Title: Valylglycine

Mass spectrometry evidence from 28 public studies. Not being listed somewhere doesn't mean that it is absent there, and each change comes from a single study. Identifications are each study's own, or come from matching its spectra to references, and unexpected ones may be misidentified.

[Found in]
* blood plasma (Homo sapiens) | 4 studies
* cecal contents (Mus musculus) | 3 studies
* skeletal muscle (Bos taurus) | 2 studies
* blood serum (Homo sapiens) | 2 studies
* feces (Homo sapiens) | 2 studies
* colon contents (Mus musculus) | 2 studies
* right ventricle (Rattus norvegicus) | 2 studies
* MDCK cells (Canis lupus familiaris) | 1 study
* edible part (Capsicum annuum) | 1 study
* blood serum (Homo sapiens with Plasmodium falciparum) | 1 study
* liver (Homo sapiens) | 1 study
* fallopian tube epithelial cells (Homo sapiens) | 1 study
* ovarian cancer cells (Homo sapiens) | 1 study
* red blood cells (Homo sapiens) | 1 study
* cecal contents (Mus musculus with Clostridioides difficile) | 1 study
* lung (Mus musculus) | 1 study
* feces (Mus musculus) | 1 study
* cecum (Mus musculus with Escherichia coli) | 1 study
* cecum (Mus musculus) | 1 study
* spleen B cells (Mus musculus) | 1 study
* cultured kidney cells (Mus musculus) | 1 study
* heart (Mus musculus) | 1 study
* colon mucosa (Mus musculus) | 1 study
* stomach contents (Mus musculus) | 1 study
* proximal small intestine contents (Mus musculus) | 1 study
* mid small intestine contents (Mus musculus) | 1 study
* distal small intestine contents (Mus musculus) | 1 study
* gastrocnemius muscle (Mus musculus) | 1 study
* CD8+ T cells (Mus musculus) | 1 study
* rumen fluid (Ovis aries) | 1 study
* edible part (Solanum lycopersicum) | 1 study
* feces (microbial community with Homo sapiens) | 1 study

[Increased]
* G6pd knockout vs G6pd control — activated splenic naive CD8+ T cells from male C57BL/6J mice, cultured with anti-CD3, anti-CD28 and IL-2 for 24 h — 2.8-fold (n=3)
* KPC tumor-bearing vs saline control, young mice — gastrocnemius muscle of young (8-week-old) male mice — 2.6-fold (n=5)
* ozone vs air, both on control water — lung tissue of adult male C57BL/6J mice — 1.6-fold (n=8)

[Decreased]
* amoxicillin vs vehicle — luminal contents of the cecum of C57BL/6 mice — 5.3-fold (n=6)
* amoxicillin vs vehicle — luminal contents of the colon of C57BL/6 mice — 3.5-fold (n=5)
* amoxicillin vs vehicle — luminal contents of the distal small intestine of C57BL/6 mice — 3.6-fold (n=6)
* pasture-finished vs grain-finished — cooked pectoralis profundus muscle of Black Angus cattle — 1.6-fold (n=18)
* grass-fed (pasture-finished) vs grain-fed — longissimus dorsi muscle (ribeye) of Black Angus cattle — 2.5-fold (n=8)